== Elongation factor 1-beta (eef1b) in Xenopus tropicalis ==

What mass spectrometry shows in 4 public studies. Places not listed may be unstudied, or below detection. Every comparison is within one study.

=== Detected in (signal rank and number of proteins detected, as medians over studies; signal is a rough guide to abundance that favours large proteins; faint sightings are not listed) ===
toe tip [no. 310 of 2300 (1 study)]
embryo [no. 300 of 1900 (1 study)]
back skin [no. 360 of 2100 (1 study)]
toe tip with claw [no. 540 of 2100 (1 study)]

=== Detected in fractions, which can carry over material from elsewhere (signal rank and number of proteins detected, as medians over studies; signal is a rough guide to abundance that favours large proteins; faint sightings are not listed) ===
skin, stratum corneum [no. 350 of 1200 (1 study)]

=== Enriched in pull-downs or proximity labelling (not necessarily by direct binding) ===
anti-HA immunoprecipitates from stage 8 Xenopus tropicalis embryos; HA-E2f1 pull-down vs control pull-down: 3.5× (n=2)